Title: Danio rerio armh3 (Armadillo-like helical domain-containing protein 3)

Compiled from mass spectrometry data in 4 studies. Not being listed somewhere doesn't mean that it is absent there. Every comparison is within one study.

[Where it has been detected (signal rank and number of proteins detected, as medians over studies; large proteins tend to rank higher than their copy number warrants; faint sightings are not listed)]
retina [no. 910 of 1300 (1 study)]
gastrointestinal tract [no. 1100 of 1700 (1 study)]
larval trunk [no. 4100 of 6800 (1 study)]
PAC2 cells [no. 4100 of 6400 (1 study)]